DUF6827 domain-containing protein (TGGT1_306650) in Toxoplasma gondii

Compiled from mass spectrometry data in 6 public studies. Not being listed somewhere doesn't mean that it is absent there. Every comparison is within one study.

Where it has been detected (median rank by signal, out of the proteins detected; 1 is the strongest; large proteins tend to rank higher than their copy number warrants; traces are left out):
* tachyzoites — #910 of 4400 (3 studies, 610 to 2000)
* cultured cells — #910 of 2600 (1 study)

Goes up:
* Toxoplasma gondii infection vs uninfected [cultured human cells]: quantified only in infected (n=6)

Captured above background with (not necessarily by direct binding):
* SDHB-HA pull-down vs QCR2-HA pull-down [anti-HA immunoprecipitations from Toxoplasma gondii tachyzoites]: 15-fold (n=4)